Serine/threonine-protein kinase SRK2I (SRK2I), Arabidopsis thaliana

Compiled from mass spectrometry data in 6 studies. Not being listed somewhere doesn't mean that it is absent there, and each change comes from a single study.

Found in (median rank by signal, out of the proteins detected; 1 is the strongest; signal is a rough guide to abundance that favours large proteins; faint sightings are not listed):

  root | no. 2800 of 6400 (2 studies, 2200 to 3400)
  seed | no. 3100 of 7800 (1 study)
  shoot | no. 3600 of 6100 (2 studies, 3300 to 4000)

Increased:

  24 h white light vs 0 h (etiolated) [whole seedlings of Arabidopsis thaliana Col-0 grown 3 days in the dark]: 14x (n=3)
  48 h white light vs 0 h (etiolated) [whole seedlings of Arabidopsis thaliana Col-0 grown 3 days in the dark]: 8.5x (n=3)
  72 h white light vs 0 h (etiolated) [whole seedlings of Arabidopsis thaliana Col-0 grown 3 days in the dark]: 10x (n=3)
  96 h white light vs 0 h (etiolated) [whole seedlings of Arabidopsis thaliana Col-0 grown 3 days in the dark]: 6.3x (n=3)
  carbon starvation vs control with carbon [Arabidopsis thaliana Col-0 plants]: 2x (n=4)
  nitrogen starvation vs control with nitrogen [Arabidopsis thaliana Col-0 plants]: 1.7x (n=4)
  carbon starvation vs control with carbon, in atg5 knockout [Arabidopsis thaliana plants]: 3x (n=4)
  nitrogen starvation vs control with nitrogen, in atg5 knockout [Arabidopsis thaliana plants]: 1.6x (n=4); this study has 3 more such comparisons